**Nptn (Neuroplastin) in Mus musculus (entries 1 to 219 of 438)**

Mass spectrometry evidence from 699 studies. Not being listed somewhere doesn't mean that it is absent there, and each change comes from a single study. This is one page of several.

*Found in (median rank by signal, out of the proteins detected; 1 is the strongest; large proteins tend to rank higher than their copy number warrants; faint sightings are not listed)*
  dentate gyrus — no. 72 of 3800 (2 studies, 70 to 73)
  cerebral microvessels — no. 98 of 2300 (1 study)
  superior mesenteric artery — no. 140 of 2400 (1 study)
  medial prefrontal cortex — no. 140 of 2400 (1 study)
  hippocampal neurons — no. 250 of 7300 (2 studies, 210 to 290)
  cerebral cortex — no. 210 of 4500 (15 studies, middle half 160 to 290)
  motor cortex — no. 150 of 2100 (1 study)
  striatum — no. 230 of 4700 (11 studies, middle half 220 to 340)
  cortico-hippocampal neurons — no. 210 of 3800 (1 study)
  cortex — no. 200 of 3400 (4 studies, 160 to 260)
  cerebellum — no. 210 of 3500 (12 studies, middle half 110 to 480)
  nucleus accumbens — no. 150 of 1700 (4 studies, 130 to 310)
  hippocampus — no. 240 of 4100 (49 studies, middle half 170 to 320)
  cultured hippocampal neurons — no. 250 of 4400 (1 study)
  prefrontal cortex — no. 280 of 5600 (4 studies, 200 to 420)
  brain — no. 250 of 4400 (47 studies, middle half 160 to 350)
  forebrain excitatory neurons — no. 260 of 4700 (1 study)
  intestinal smooth muscle — no. 120 of 960 (1 study)
  frontal cortex — no. 270 of 4200 (3 studies, 250 to 490)
  corpus callosum — no. 300 of 5100 (2 studies, 210 to 400)
  Purkinje cells — no. 220 of 2600 (1 study)
  brainstem — no. 310 of 5000 (2 studies, 310 to 320)
  thalamus — no. 340 of 5200 (2 studies, 300 to 380)
  spinal cord — no. 270 of 3300 (6 studies, 140 to 820)
  gonadal white adipocytes — no. 450 of 7600 (1 study)
  mixed forebrain culture — no. 310 of 3300 (1 study)
  hypothalamus — no. 350 of 3900 (9 studies, middle half 270 to 530)
  hippocampal graft (Homo sapiens with Mus musculus) — no. 510 of 7600 (1 study)
  hippocampal CA pyramidal cell layer — no. 370 of 3800 (1 study)
  neural retina — no. 480 of 6200 (2 studies, 420 to 540)
  gonadal adipose tissue — no. 520 of 6400 (1 study)
  aortic root — no. 320 of 2400 (1 study)
  olfactory bulb — no. 400 of 3600 (3 studies, 300 to 750)
  intestinal crypts — no. 430 of 3800 (2 studies, 360 to 500)
  caudate putamen — no. 270 of 1500 (1 study)
  thoracic aorta — no. 660 of 7900 (1 study)
  hepatoma cells — no. 700 of 8600 (1 study)
  dentate gyrus granule cell layer — no. 490 of 3700 (1 study)
  stomach — no. 710 of 7700 (3 studies, 620 to 1100)
  ventral tegmental area — no. 480 of 3200 (1 study)
  epididymal white adipose tissue — no. 660 of 5500 (4 studies, 590 to 2000)
  large intestine — no. 760 of 7300 (1 study)
  intestine — no. 710 of 6000 (4 studies, 370 to 1800)
  gonadal white adipose tissue — no. 300 of 1000 (1 study)
  retina — no. 520 of 3000 (16 studies, middle half 450 to 650)
  cerebrospinal fluid — no. 320 of 1100 (7 studies, 220 to 430)
  circle of Willis — no. 620 of 4000 (1 study)
  pancreatic cancer cells — no. 840 of 7100 (1 study)
  liver-recruited macrophages — no. 680 of 4600 (1 study)
  urine — no. 250 of 610 (4 studies, 150 to 260)
  cortical neurons — no. 710 of 4900 (9 studies, middle half 580 to 1100)
  cortical cultures (Mus musculus with Human alphaherpesvirus 1) — no. 680 of 4100 (1 study)
  dorsal root ganglion — no. 960 of 7900 (3 studies, 870 to 1200)
  cortical cultures — no. 720 of 4200 (1 study)
  visceral adipose tissue — no. 890 of 6300 (2 studies, 680 to 1100)
  astrocytes — no. 940 of 6800 (2 studies, 370 to 1500)
  kidney tubules — no. 880 of 6100 (2 studies, 830 to 940)
  medial forebrain bundle — no. 440 of 1500 (1 study)
  GT1-7 cells — no. 690 of 3700 (1 study)
  ventral mesencephalon — no. 460 of 1500 (1 study)
  primary neurons — no. 860 of 5000 (2 studies, 500 to 1200)
  peritoneal macrophages — no. 1000 of 6800 (1 study)
  subcutaneous adipose tissue — no. 970 of 6200 (2 studies, 910 to 1000)
  subcutaneous white adipose tissue — no. 990 of 6100 (3 studies, 530 to 1000)
  IMG microglial cells — no. 1100 of 7700 (2 studies, 510 to 1700)
  mast cells — no. 1000 of 6600 (1 study)
  γδT17 cells — no. 1000 of 6100 (1 study)
  adipose tissue — no. 1000 of 6500 (1 study)
  rod photoreceptors — no. 430 of 1100 (1 study)
  nucleus pulposus — no. 870 of 4300 (1 study)
  J774A.1 cells — no. 1000 of 5900 (1 study)
  hippocampal slice culture — no. 570 of 1800 (1 study)
  intestinal villus — no. 440 of 1000 (1 study)
  aorta — no. 720 of 2800 (6 studies, 330 to 2500)
  brain endothelial cells — no. 900 of 4300 (5 studies, 380 to 1100)
  sciatic nerve — no. 1100 of 6400 (5 studies, 460 to 1500)
  liver sinusoidal endothelial cells — no. 1200 of 6500 (1 study)
  RAW264.7 cells — no. 1000 of 4900 (5 studies, 840 to 1400)
  kidney glomerulus — no. 1400 of 8800 (1 study)
  MIN6 cells — no. 1100 of 5600 (2 studies, 940 to 1300)
  midbrain — no. 1100 of 5100 (1 study)
  C2C12 cells — no. 1300 of 7200 (1 study)
  muscle stem cells — no. 1200 of 5900 (2 studies, 880 to 1400)
  brain interstitial fluid — no. 340 of 510 (1 study)
  forebrain — no. 1000 of 4700 (2 studies, 180 to 1900)
  amniotic fluid — no. 360 of 530 (1 study)
  glomerulus — no. 1000 of 4200 (5 studies, 380 to 2000)
  cecum — no. 1000 of 4200 (1 study)
  blood plasma — no. 590 of 1400 (3 studies, 430 to 730)
  tenocytes — no. 1200 of 6200 (1 study)
  podocytes — no. 1200 of 5500 (2 studies, 980 to 1400)
  cultured microglia — no. 1300 of 7000 (1 study)
  cone photoreceptors — no. 530 of 1100 (1 study)
  tendon — no. 960 of 3600 (1 study)
  liver endothelial cells — no. 1100 of 4100 (1 study)
  C2C12 myotubes — no. 1000 of 3700 (4 studies, 750 to 2400)
  BMA3.1A7 cells — no. 1300 of 5500 (1 study)
  pancreatic islets — no. 1300 of 5900 (5 studies, 500 to 1400)
  microglia — no. 1300 of 5600 (10 studies, middle half 870 to 1800)
  calvarial osteoblasts — no. 1200 of 4800 (1 study)
  NIH-3T3 cells — no. 1300 of 4900 (7 studies, 1100 to 1700)
  osteoclasts — no. 1100 of 3400 (1 study)
  glomeruli — no. 1900 of 9700 (1 study)
  hepatocytes — no. 1500 of 6600 (3 studies, 1400 to 4100)
  paw skin — no. 1600 of 6900 (2 studies, 1000 to 2100)
  cancer-associated fibroblasts — no. 1400 of 5500 (1 study)
  quadriceps muscle — no. 1100 of 3100 (3 studies, 560 to 1400)
  intestinal crypt (Paneth cell-enriched) — no. 610 of 1000 (1 study)
  pulmonary artery smooth muscle cells — no. 910 of 2200 (1 study)
  bone marrow — no. 1300 of 4400 (4 studies, 880 to 2800)
  primary myoblasts — no. 1400 of 5000 (2 studies, 890 to 2000)
  jejunum — no. 1500 of 5400 (3 studies, 460 to 2200)
  embryonic fibroblasts — no. 1500 of 5300 (24 studies, middle half 1100 to 2100)
  Neuro-2a cells — no. 1700 of 7200 (2 studies, 810 to 2700)
  CLU177 cells — no. 1300 of 4100 (1 study)
  T-cell blasts — no. 1300 of 4100 (1 study)
  colon epithelial cells — no. 1400 of 4700 (5 studies, 1300 to 3200)
  gastrocnemius muscle — no. 1300 of 3800 (4 studies, 1000 to 1900)
  BV-2 cells — no. 1600 of 6200 (3 studies, 1300 to 1800)
  lung — no. 1600 of 5700 (19 studies, middle half 960 to 2400)
  ovary — no. 1800 of 6900 (2 studies, 1200 to 2300)
  Hoxb8-derived macrophages — no. 1500 of 5100 (2 studies, 1300 to 1700)
  lymph node fibroblastic reticular cells — no. 1100 of 2800 (1 study)
  colon — no. 1300 of 3400 (11 studies, middle half 970 to 1400)
  MII oocytes — no. 1600 of 5200 (2 studies, 1300 to 1900)
  cortical thymic epithelial cells — no. 1200 of 2900 (1 study)
  rectus femoris muscle — no. 1100 of 2700 (1 study)
  splenic red pulp macrophages — no. 1800 of 6400 (1 study)
  pancreatic epithelial cells — no. 1600 of 5400 (1 study)
  kidney — no. 1600 of 5100 (22 studies, middle half 1400 to 2000)
  femur — no. 1800 of 6200 (1 study)
  ileum — no. 1400 of 3800 (2 studies, 620 to 2200)
  bone marrow-derived macrophages — no. 1400 of 3600 (11 studies, middle half 1100 to 1700)
  skeletal muscle — no. 1400 of 3700 (9 studies, middle half 1200 to 1600)
  spinal cord neural stem cells — no. 1700 of 5400 (1 study)
  spleen — no. 2000 of 7500 (9 studies, middle half 1900 to 2800)
  skin — no. 1200 of 2600 (4 studies, 740 to 1200)
  cortical neurons (Mus musculus with West Nile virus) — no. 1600 of 4800 (1 study)
  cortical projection neurons — no. 890 of 1400 (1 study)
  soleus muscle — no. 1600 of 4500 (6 studies, 450 to 2500)
  type II pneumocytes — no. 960 of 1600 (1 study)
  suprachiasmatic nucleus — no. 940 of 1500 (1 study)
  hematopoietic progenitor cells — no. 2000 of 6600 (1 study)
  late 2-cell embryo — no. 1800 of 5200 (2 studies, 1400 to 2200)
  bone marrow-derived dendritic cells — no. 1300 of 2900 (2 studies, 1300 to 1400)
  intestinal epithelial cells — no. 2100 of 7300 (1 study)
  cortical astrocytes — no. 2000 of 6500 (1 study)
  bone marrow inflammatory monocytes — no. 2000 of 6700 (1 study)
  KP-1 cells — no. 1500 of 3600 (1 study)
  renal proximal tubule cells — no. 1100 of 2000 (1 study)
  sperm — no. 1600 of 4200 (3 studies, 1400 to 2000)
  forearm bone — no. 2000 of 6400 (1 study)
  KPK cells — no. 1600 of 3700 (1 study)
  bone marrow-derived dendritic cells (Mus musculus with Murine coronavirus) — no. 1300 of 2600 (1 study)
  pelvis — no. 2000 of 6100 (1 study)
  mesangial cells — no. 1500 of 3500 (1 study)
  proximal colon — no. 2000 of 5900 (1 study)
  small intestine — no. 2000 of 6000 (2 studies, 2000 to 2100)
  glomerular endothelial cells — no. 1700 of 4000 (1 study)
  embryonic cerebral cortex — no. 2100 of 6200 (2 studies, 1300 to 2900)
  colon (Mus musculus with Citrobacter rodentium) — no. 1800 of 4700 (1 study)
  3T3-L1 adipocytes — no. 1500 of 3000 (1 study)
  late 1-cell embryo — no. 2000 of 5200 (2 studies, 1700 to 2200)
  N9 microglia — no. 2200 of 6300 (1 study)
  small cell lung cancer cells — no. 2100 of 5700 (1 study)
  bone marrow-derived macrophages (Mus musculus with Mycobacterium avium) — no. 1300 of 2100 (1 study)
  distal colon — no. 2100 of 6000 (1 study)
  fibroblasts — no. 2500 of 7900 (1 study)
  Hoxb8-FL cells — no. 1400 of 2600 (1 study)
  small intestine epithelium — no. 1800 of 4200 (2 studies, 1700 to 2000)
  brown adipose tissue — no. 2100 of 5300 (7 studies, 1200 to 3700)
  right ventricle — no. 2000 of 5000 (2 studies, 1900 to 2100)
  submandibular gland — no. 1800 of 3900 (1 study)
  immortalized macrophages — no. 2000 of 4900 (1 study)
  NSC-34 cells — no. 2300 of 6300 (1 study)
  immortalized bone marrow-derived macrophages — no. 1900 of 4400 (5 studies, 1200 to 3100)
  Y1 cells — no. 1700 of 3400 (1 study)
  AML cells — no. 2200 of 5600 (1 study)
  MEF cells — no. 2100 of 5100 (1 study)
  intestinal organoids — no. 2000 of 4600 (3 studies, 1300 to 2200)
  sublingual gland — no. 1800 of 3900 (1 study)
  gastric epithelial cells — no. 1900 of 4400 (1 study)
  diaphragm — no. 2300 of 6100 (1 study)
  iKras PDAC cells — no. 2100 of 5100 (1 study)
  peritoneal exudate cells — no. 2000 of 4700 (1 study)
  Ba/F3 cells — no. 2200 of 5300 (2 studies, 2100 to 2200)
  heart — no. 2100 of 4700 (19 studies, middle half 1800 to 2300)
  TtT/GF cells — no. 1300 of 2000 (1 study)
  thymus — no. 2700 of 7900 (2 studies, 2400 to 2900)
  CD8+ T cells — no. 2400 of 6700 (10 studies, middle half 1800 to 3200)
  RAW264.7 cells (Mus musculus with Streptococcus suis) — no. 1600 of 2800 (1 study)
  bone marrow monocytes — no. 1900 of 4100 (1 study)
  pericytes — no. 2100 of 5000 (1 study)
  preosteoclasts — no. 2200 of 5600 (1 study)
  NCU10K cells — no. 1800 of 3600 (1 study)
  reticulocytes — no. 1600 of 2700 (1 study)
  Pfa1 embryonic fibroblasts — no. 1300 of 1900 (1 study)
  full-grown oocytes — no. 1400 of 2200 (1 study)
  natural killer cells — no. 2100 of 4600 (2 studies, 2000 to 2100)
  Hepa 1-6 cells — no. 2400 of 6100 (2 studies, 1000 to 3800)
  lung tumor — no. 2200 of 5000 (2 studies, 1800 to 2600)
  heart left ventricle — no. 2100 of 4700 (2 studies, 2000 to 2300)
  lineage-negative bone marrow cells — no. 2000 of 4000 (1 study)
  muscle — no. 1900 of 3500 (1 study)
  macrophages — no. 2400 of 5500 (2 studies, 1600 to 3100)
  spinal cord stem cell cultures — no. 2300 of 4900 (1 study)
  cytotoxic T cells — no. 2600 of 6600 (5 studies, 2000 to 2800)
  Pfa1 cells — no. 2100 of 4100 (1 study)
  AML12 cells — no. 2500 of 5800 (2 studies, 2200 to 2800)
  neural stem cells — no. 2700 of 6500 (2 studies, 1500 to 3800)
  left ventricle — no. 2300 of 4900 (4 studies, 1900 to 2900)
  calvaria — no. 2300 of 4600 (1 study)
  T cells — no. 2800 of 6800 (2 studies, 2600 to 3000)
  liver — no. 2500 of 5700 (47 studies, middle half 2000 to 3200)
  embryonic stem cells — no. 2600 of 5900 (14 studies, middle half 2100 to 2700)
  left atrium — no. 2500 of 5300 (2 studies, 2000 to 2900)
  MutuDC cells — no. 2800 of 6400 (1 study)
  primary hepatocytes — no. 2400 of 4900 (2 studies, 2000 to 2900)
  alveolar type 2 cells — no. 2200 of 3700 (1 study)